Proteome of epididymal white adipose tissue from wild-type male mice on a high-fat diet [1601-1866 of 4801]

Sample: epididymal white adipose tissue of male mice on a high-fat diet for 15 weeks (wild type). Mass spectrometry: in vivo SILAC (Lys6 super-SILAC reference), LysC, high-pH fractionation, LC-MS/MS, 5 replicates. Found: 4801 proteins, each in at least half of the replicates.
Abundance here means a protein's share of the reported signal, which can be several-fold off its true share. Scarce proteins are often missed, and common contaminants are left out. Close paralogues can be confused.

rank	gene	protein_name	abundance (ppm)	seen_in
1601	Arfgap1	ADP-ribosylation factor GTPase-activating protein 1	44	5/5
1602	Igf2r	Cation-independent mannose-6-phosphate receptor	43	5/5
1603	Srsf3	Serine/arginine-rich splicing factor 3	43	5/5
1604	Fn3krp	Ketosamine-3-kinase	43	5/5
1605	Cnn2	Calponin-2	43	5/5
1606	Stom	Stomatin	43	5/5
1607	Mia3	Transport and Golgi organization protein 1 homolog	43	5/5
1608	Lpgat1	Acyl-CoA:lysophosphatidylglycerol acyltransferase 1	43	5/5
1609	Wasf2	Actin-binding protein WASF2	43	5/5
1610	Oxr1	Oxidation resistance protein 1	43	5/5
1611	Dazap1	DAZ-associated protein 1	43	5/5
1612	Fkbp5	Peptidyl-prolyl cis-trans isomerase FKBP5	43	5/5
1613	Rhog	Rho-related GTP-binding protein RhoG	43	5/5
1614	Kras	GTPase KRas	43	5/5
1615	Tmx3	Protein disulfide-isomerase TMX3	43	5/5
1616	Acad10	Acyl-CoA dehydrogenase family member 10	43	5/5
1617	Scpep1	Retinoid-inducible serine carboxypeptidase	43	5/5
1618	Tsnax	Translin-associated protein X	42	5/5
1619	Ccdc6	Coiled-coil domain-containing protein 6	42	5/5
1620	Skt	Sickle tail protein	42	5/5
1621	Alcam	CD166 antigen	42	5/5
1622	Fetub	Fetuin-B	42	5/5
1623	Psph	Phosphoserine phosphatase	42	5/5
1624	Arhgef7	Rho guanine nucleotide exchange factor 7	42	5/5
1625	Rab18	Ras-related protein Rab-18	42	5/5
1626	Cenpv	Centromere protein V	42	5/5
1627	Rab8a	Ras-related protein Rab-8A	42	5/5
1628	Trarg1	Trafficking regulator of GLUT4 1	42	5/5
1629	Cul3	Cullin-3	42	5/5
1630	Art3	Ecto-ADP-ribosyltransferase 3	42	5/5
1631	Qars1	Glutamine--tRNA ligase	42	5/5
1632	Afg1l	AFG1-like ATPase	42	5/5
1633	Mark2	Serine/threonine-protein kinase MARK2	41	5/5
1634	Ikbip	Inhibitor of nuclear factor kappa-B kinase-interacting protein	41	5/5
1635	Stk4	Serine/threonine-protein kinase 4	41	5/5
1636	Srl	Sarcalumenin	41	5/5
1637	Sf3b1	Splicing factor 3B subunit 1	41	5/5
1638	Cpped1	Serine/threonine-protein phosphatase CPPED1	41	5/5
1639	Sh3gl1	Endophilin-A2	41	5/5
1640	Dkc1	H/ACA ribonucleoprotein complex subunit DKC1	41	5/5
1641	Pnpla2	Patatin-like phospholipase domain-containing protein 2	41	5/5
1642	Hmgn5	High mobility group nucleosome-binding domain-containing protein 5	41	5/5
1643	Ap3d1	AP-3 complex subunit delta-1	41	5/5
1644	Rbbp7	Histone-binding protein RBBP7	41	5/5
1645	Rras2	Ras-related protein R-Ras2	41	5/5
1646	Strn	Striatin	41	5/5
1647	Tom1	Target of Myb1 membrane trafficking protein	41	5/5
1648	Tdrp	Testis development-related protein	40	5/5
1649	Galk2	N-acetylgalactosamine kinase	40	5/5
1650	Cdc42bpb	Serine/threonine-protein kinase MRCK beta	40	5/5
1651	Snrpa1	U2 small nuclear ribonucleoprotein A'	40	5/5
1652	Tcerg1	Transcription elongation regulator 1	40	5/5
1653	Plaat3	Phospholipase A and acyltransferase 3	40	5/5
1654	Ppl	Periplakin	40	5/5
1655	Bst2	Bone marrow stromal antigen 2	40	5/5
1656	Arhgap25	Rho GTPase-activating protein 25	40	5/5
1657	Lrrc57	Leucine-rich repeat-containing protein 57	40	5/5
1658	Timm10	Mitochondrial import inner membrane translocase subunit Tim10	40	5/5
1659	Abhd12	Lysophosphatidylserine lipase ABHD12	40	5/5
1660	Ctss	Cathepsin S	40	5/5
1661	Snrpb2	U2 small nuclear ribonucleoprotein B''	40	5/5
1662	Mfap4	Microfibril-associated glycoprotein 4	40	4/5
1663	Fkbp15	FK506-binding protein 15	40	5/5
1664	Mme	Neprilysin	40	5/5
1665	Lyplal1	Lysophospholipase-like protein 1	40	5/5
1666	Hmgcl	Hydroxymethylglutaryl-CoA lyase, mitochondrial	40	5/5
1667	Chmp2b	Charged multivesicular body protein 2b	40	5/5
1668	Pdxdc1	Pyridoxal-dependent decarboxylase domain-containing protein 1	40	5/5
1669	Srsf5	Serine/arginine-rich splicing factor 5	40	5/5
1670	Rasa3	Ras GTPase-activating protein 3	40	5/5
1671	Magohb/Magoh	Protein mago nashi homolog 2	39	5/5
1672	Acp6	Lysophosphatidic acid phosphatase type 6	39	5/5
1673	Coq8a	Atypical kinase COQ8A, mitochondrial	39	5/5
1674	Ptges2	Prostaglandin E synthase 2	39	5/5
1675	Ubap2l	Ubiquitin-associated protein 2-like	39	5/5
1676	Qki	KH domain-containing RNA-binding protein QKI	39	5/5
1677	Lxn	Latexin	39	5/5
1678	Ipo5	Importin-5	39	5/5
1679	Arpp19	cAMP-regulated phosphoprotein 19	39	5/5
1680	Gss	Glutathione synthetase	39	5/5
1681	Tomm34	Mitochondrial import receptor subunit TOM34	39	5/5
1682	Fam98a	Protein FAM98A	39	5/5
1683	Serp2/Serp1	Stress-associated endoplasmic reticulum protein 2	39	4/5
1684	Arl2	ADP-ribosylation factor-like protein 2	39	5/5
1685	C1qbp	Complement component 1 Q subcomponent-binding protein, mitochondrial	39	5/5
1686	Mapk14	Mitogen-activated protein kinase 14	39	5/5
1687	Gclm	Glutamate--cysteine ligase regulatory subunit	38	5/5
1688	Pepd	Xaa-Pro dipeptidase	38	5/5
1689	Podxl	Podocalyxin	38	5/5
1690	Pgam2	Phosphoglycerate mutase 2	38	5/5
1691	Galnt2	Polypeptide N-acetylgalactosaminyltransferase 2	38	5/5
1692	H2-K1	H-2 class I histocompatibility antigen, K-B alpha chain	38	5/5
1693	Mprip	Myosin phosphatase Rho-interacting protein	38	5/5
1694	Ppp1ca	Serine/threonine-protein phosphatase PP1-alpha catalytic subunit	38	5/5
1695	Hmgcs2	Hydroxymethylglutaryl-CoA synthase, mitochondrial	38	5/5
1696	Gpihbp1	Glycosylphosphatidylinositol-anchored high density lipoprotein-binding protein 1	38	5/5
1697	Hdhd2	Haloacid dehalogenase-like hydrolase domain-containing protein 2	38	5/5
1698	Dnaja3	DnaJ homolog subfamily A member 3, mitochondrial	38	5/5
1699	Ehd3	EH domain-containing protein 3	38	5/5
1700	Hdac1	Histone deacetylase 1	38	5/5
1701	Casp1	Caspase-1	38	5/5
1702	Ppp2r1b	Serine/threonine-protein phosphatase 2A 65 kDa regulatory subunit A beta isoform	38	5/5
1703	Nutf2	Nuclear transport factor 2	38	5/5
1704	Get3	ATPase GET3	38	5/5
1705	Znf207	BUB3-interacting and GLEBS motif-containing protein ZNF207	38	5/5
1706	Plaa	Phospholipase A-2-activating protein	38	5/5
1707	Arglu1	Arginine and glutamate-rich protein 1	38	5/5
1708	Csk	Tyrosine-protein kinase CSK	38	5/5
1709	Prpf8	Pre-mRNA-processing-splicing factor 8	38	5/5
1710	Rab21	Ras-related protein Rab-21	38	5/5
1711	Cd151	CD151 antigen	38	5/5
1712	Pik3r1	Phosphatidylinositol 3-kinase regulatory subunit alpha	38	5/5
1713	Apeh	Acylamino-acid-releasing enzyme	38	5/5
1714	Apex1	DNA repair nuclease/redox regulator APEX1	38	5/5
1715	Tinagl1	Tubulointerstitial nephritis antigen-like	38	5/5
1716	Iah1	Isoamyl acetate-hydrolyzing esterase 1 homolog	38	5/5
1717	Vac14	Protein VAC14 homolog	38	5/5
1718	Snap29	Synaptosomal-associated protein 29	38	5/5
1719	Mrrf	Ribosome-recycling factor, mitochondrial	38	5/5
1720	Smarca5	SWI/SNF-related matrix-associated actin-dependent regulator of chromatin subfamily A member 5	37	5/5
1721	Arpc5l	Actin-related protein 2/3 complex subunit 5-like protein	37	5/5
1722	Clic5	Chloride intracellular channel protein 5	37	5/5
1723	P4ha1	Prolyl 4-hydroxylase subunit alpha-1	37	5/5
1724	Tppp	Tubulin polymerization-promoting protein	37	5/5
1725	Tcea1	Transcription elongation factor A protein 1	37	5/5
1726	Nasp	Nuclear autoantigenic sperm protein	37	5/5
1727	Ptrh2	Peptidyl-tRNA hydrolase 2, mitochondrial	37	5/5
1728	Arl3	ADP-ribosylation factor-like protein 3	37	5/5
1729	Fam114a2	Protein FAM114A2	37	5/5
1730	Rnpep	Aminopeptidase B	37	5/5
1731	Pym1	Partner of Y14 and mago	37	5/5
1732	Api5	Apoptosis inhibitor 5	37	5/5
1733	Mcpt4	Mast cell protease 4	37	5/5
1734	Arxes2/Arxes1	Adipocyte-related X-chromosome expressed sequence 2	37	5/5
1735	Thrsp	Thyroid hormone-inducible hepatic protein	37	5/5
1736	Mcfd2	Multiple coagulation factor deficiency protein 2 homolog	37	5/5
1737	Lcn5	Epididymal-specific lipocalin-5	37	5/5
1738	Pon1	Serum paraoxonase/arylesterase 1	37	5/5
1739	Cops3	COP9 signalosome complex subunit 3	37	5/5
1740	Sf1	Splicing factor 1	36	5/5
1741	Iars1	Isoleucine--tRNA ligase, cytoplasmic	36	5/5
1742	Sdhc	Succinate dehydrogenase cytochrome b560 subunit, mitochondrial	36	5/5
1743	Gphn	Gephyrin	36	5/5
1744	Pnpo	Pyridoxine-5'-phosphate oxidase	36	5/5
1745	Pmpcb	Mitochondrial-processing peptidase subunit beta	36	5/5
1746	Stk10	Serine/threonine-protein kinase 10	36	5/5
1747	Apoc2	Apolipoprotein C-II	36	4/5
1748	Tma7	Translation machinery-associated protein 7	36	5/5
1749	Naxd	ATP-dependent (S)-NAD(P)H-hydrate dehydratase	36	5/5
1750	As3mt	Arsenite methyltransferase	36	5/5
1751	Golga3	Golgin subfamily A member 3	36	5/5
1752	Ufd1	Ubiquitin recognition factor in ER-associated degradation protein 1	36	5/5
1753	Mta2	Metastasis-associated protein MTA2	36	5/5
1754	Gtf2i	General transcription factor II-I	36	5/5
1755	Pnpt1	Polyribonucleotide nucleotidyltransferase 1, mitochondrial	36	5/5
1756	Slc25a22	Mitochondrial glutamate carrier 1	36	5/5
1757	Fam98b	Protein FAM98B	36	5/5
1758	Dlg1	Disks large homolog 1	36	5/5
1759	Cops7a	COP9 signalosome complex subunit 7a	36	5/5
1760	Gps1	COP9 signalosome complex subunit 1	36	5/5
1761	Triobp	TRIO and F-actin-binding protein	36	5/5
1762	Rbm39	RNA-binding protein 39	36	5/5
1763	Pdia5	Protein disulfide-isomerase A5	36	5/5
1764	Abat	4-aminobutyrate aminotransferase, mitochondrial	35	5/5
1765	Acsl5	Long-chain-fatty-acid--CoA ligase 5	35	5/5
1766	Gls	Glutaminase kidney isoform, mitochondrial	35	5/5
1767	Safb	Scaffold attachment factor B1	35	5/5
1768	Rbm14	RNA-binding protein 14	35	5/5
1769	Ppm1a	Protein phosphatase 1A	35	5/5
1770	Mup20	Major urinary protein 20	35	5/5
1771	Smap1	Stromal membrane-associated protein 1	35	5/5
1772	Shtn1	Shootin-1	35	5/5
1773	Eftud2	116 kDa U5 small nuclear ribonucleoprotein component	35	5/5
1774	Dysf	Dysferlin	35	5/5
1775	Ubtf	Nucleolar transcription factor 1	35	5/5
1776	Timm13	Mitochondrial import inner membrane translocase subunit Tim13	35	5/5
1777	Adss1	Adenylosuccinate synthetase isozyme 1	35	5/5
1778	Celf2	CUGBP Elav-like family member 2	35	5/5
1779	Dcps	m7GpppX diphosphatase	35	5/5
1780	Ablim3	Actin-binding LIM protein 3	35	5/5
1781	Lhpp	Phospholysine phosphohistidine inorganic pyrophosphate phosphatase	35	5/5
1782	Pnn	Pinin	35	5/5
1783	Ank1	Ankyrin-1	35	5/5
1784	Afg3l2	Mitochondrial inner membrane m-AAA protease component AFG3L2	34	5/5
1785	Trip10	Cdc42-interacting protein 4	34	5/5
1786	Gale	UDP-glucose 4-epimerase	34	5/5
1787	Rbp1	Retinol-binding protein 1	34	5/5
1788	Rab35	Ras-related protein Rab-35	34	5/5
1789	Kyat3	Kynurenine--oxoglutarate transaminase 3	34	5/5
1790	Stxbp2	Syntaxin-binding protein 2	34	5/5
1791	Osbpl9	Oxysterol-binding protein-related protein 9	34	5/5
1792	Gsk3b	Glycogen synthase kinase-3 beta	34	5/5
1793	Dctn4	Dynactin subunit 4	34	5/5
1794	Slmap	Sarcolemmal membrane-associated protein	34	5/5
1795	Snu13	NHP2-like protein 1	34	5/5
1796	Chmp3	Charged multivesicular body protein 3	34	5/5
1797	Luc7l3	Luc7-like protein 3	34	5/5
1798	Timm9	Mitochondrial import inner membrane translocase subunit Tim9	34	5/5
1799	Ddah2	Putative hydrolase DDAH2	33	5/5
1800	Pcbd1	Pterin-4-alpha-carbinolamine dehydratase	33	5/5
1801	Pfdn1	Prefoldin subunit 1	33	5/5
1802	Fam114a1	Protein Noxp20	33	5/5
1803	Svs4	Seminal vesicle secretory protein 4	33	5/5
1804	Npepl1	Probable aminopeptidase NPEPL1	33	5/5
1805	Ccdc25	Coiled-coil domain-containing protein 25	33	5/5
1806	Fnbp1	Formin-binding protein 1	33	5/5
1807	Txn2	Thioredoxin, mitochondrial	33	5/5
1808	Aga	N(4)-(beta-N-acetylglucosaminyl)-L-asparaginase	33	5/5
1809	Pf4	Platelet factor 4	33	5/5
1810	Map2k2	Dual specificity mitogen-activated protein kinase kinase 2	33	5/5
1811	Rsl1d1	Ribosomal L1 domain-containing protein 1	33	5/5
1812	Spcs2	Signal peptidase complex subunit 2	33	5/5
1813	Pltp	Phospholipid transfer protein	33	5/5
1814	Ptprc	Receptor-type tyrosine-protein phosphatase C	33	5/5
1815	Myoz1	Myozenin-1	33	5/5
1816	Emc2	ER membrane protein complex subunit 2	33	5/5
1817	Appl1	DCC-interacting protein 13-alpha	33	5/5
1818	Cad	Multifunctional protein CAD	33	5/5
1819	Usp7	Ubiquitin carboxyl-terminal hydrolase 7	32	5/5
1820	Nfs1	Cysteine desulfurase	32	5/5
1821	Arl8b	ADP-ribosylation factor-like protein 8B	32	4/5
1822	Cnp	2',3'-cyclic-nucleotide 3'-phosphodiesterase	32	5/5
1823	Cask	Peripheral plasma membrane protein CASK	32	5/5
1824	Gstt2	Glutathione S-transferase theta-2	32	5/5
1825	Eif3e	Eukaryotic translation initiation factor 3 subunit E	32	5/5
1826	Eml2	Echinoderm microtubule-associated protein-like 2	32	5/5
1827	C8b	Complement component C8 beta chain	32	5/5
1828	Tomm40	Mitochondrial import receptor subunit TOM40 homolog	32	5/5
1829	Stx4	Syntaxin-4	32	5/5
1830	Plod1	Procollagen-lysine,2-oxoglutarate 5-dioxygenase 1	32	5/5
1831	Tmed5	Transmembrane emp24 domain-containing protein 5	32	5/5
1832	Hras	GTPase HRas	32	4/5
1833	Trnt1	CCA tRNA nucleotidyltransferase 1, mitochondrial	32	5/5
1834	Sh3pxd2b	SH3 and PX domain-containing protein 2B	32	5/5
1835	Ldah	Lipid droplet-associated hydrolase	32	5/5
1836	Kpna3	Importin subunit alpha-4	32	5/5
1837	Plekho2	Pleckstrin homology domain-containing family O member 2	32	5/5
1838	Supt5h	Transcription elongation factor SPT5	32	5/5
1839	H2ac21	Histone H2A type 2-B	32	5/5
1840	Bicd2	Protein bicaudal D homolog 2	32	5/5
1841	Aldh1a3	Retinaldehyde dehydrogenase 3	32	5/5
1842	Camk2g	Calcium/calmodulin-dependent protein kinase type II subunit gamma	32	5/5
1843	Myo18a	Unconventional myosin-XVIIIa	32	5/5
1844	Lnpep	Leucyl-cystinyl aminopeptidase	32	5/5
1845	Cyb5r1	NADH-cytochrome b5 reductase 1	32	5/5
1846	Dcxr	L-xylulose reductase	32	5/5
1847	Pdlim7	PDZ and LIM domain protein 7	31	5/5
1848	Gcn1	Stalled ribosome sensor GCN1	31	5/5
1849	Ctnnb1	Catenin beta-1	31	5/5
1850	Hdhd3	Haloacid dehalogenase-like hydrolase domain-containing protein 3	31	5/5
1851	Vps36	Vacuolar protein-sorting-associated protein 36	31	5/5
1852	Vps25	Vacuolar protein-sorting-associated protein 25	31	5/5
1853	Nudcd2	NudC domain-containing protein 2	31	5/5
1854	Mpz	Myelin protein P0	31	5/5
1855	Aip	AH receptor-interacting protein	31	5/5
1856	Micos13	MICOS complex subunit MIC13	31	5/5
1857	Col1a2	Collagen alpha-2(I) chain	31	5/5
1858	Acsf3	Malonate--CoA ligase ACSF3, mitochondrial	31	5/5
1859	Letmd1	LETM1 domain-containing protein 1	31	5/5
1860	Hmox1	Heme oxygenase 1	31	5/5
1861	Akr7a2	Aflatoxin B1 aldehyde reductase member 2	31	5/5
1862	Nes	Nestin	31	5/5
1863	Nherf2	Na(+)/H(+) exchange regulatory cofactor NHE-RF2	31	5/5
1864	Fam210a	Protein FAM210A	31	5/5
1865	Ifi35	Interferon-induced 35 kDa protein homolog	31	5/5
1866	Aldob	Fructose-bisphosphate aldolase B	31	5/5